## Akkermansia muciniphila gcvT (Aminomethyltransferase)

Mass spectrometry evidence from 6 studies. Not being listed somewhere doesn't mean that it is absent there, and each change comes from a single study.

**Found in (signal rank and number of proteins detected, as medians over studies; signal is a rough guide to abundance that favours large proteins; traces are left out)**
  cultured cells	#350 of 1400 (4 studies, 160 to 440)
  feces (Mus musculus with Bacteroides caecimuris with Akkermansia muciniphila)	#1900 of 3900 (1 study)

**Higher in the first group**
  feces of gnotobiotic mice colonized with Bacteroides caecimuris | added Akkermansia muciniphila vs Bacteroides caecimuris alone, in control mice | quantified only in wild type, +Akkermansia (n=6)
  feces of gnotobiotic mice colonized with Bacteroides caecimuris | added Akkermansia muciniphila vs Bacteroides caecimuris alone, in Hsp60-deleted mice | quantified only in Hsp60 deletion, +Akkermansia (n=6)

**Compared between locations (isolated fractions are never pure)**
  secreted fractions of Akkermansia muciniphila culture medium | extracellular vesicles vs EV-free supernatant | 2× lower (n=3)